Homo sapiens GPR179, Probable G-protein coupled receptor 179

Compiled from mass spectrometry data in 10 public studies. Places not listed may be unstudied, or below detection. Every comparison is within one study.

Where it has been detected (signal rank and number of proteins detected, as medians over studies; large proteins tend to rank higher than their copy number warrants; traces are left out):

• hCMEC/D3 cells; #350 of 3200 (1 study)
• thyroid; #420 of 1900 (1 study)
• lymph node; #550 of 2000 (1 study)
• SEM cells; #2600 of 8100 (1 study)
• cerebral cortex; #2000 of 3700 (1 study)
• heart left ventricle; #1700 of 2500 (1 study)
• cerebellum; #2300 of 3800 (1 study)
• VL-17A cells; #3300 of 6100 (1 study)
• HT-29 cells; #4400 of 9400 (2 studies, 4200 to 4500)
• SH-SY5Y cells; #4900 of 7700 (2 studies, 3500 to 6300)

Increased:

• osteogenic induction for 14 days vs growth medium (day 0), mock control cells — human ASC/TERT1 adipose-derived mesenchymal stem cells carrying an empty vector — 4.3x (n=3)
• differentiated vs undifferentiated, wild type — human SH-SY5Y neuroblastoma cells — 1.6x (n=3)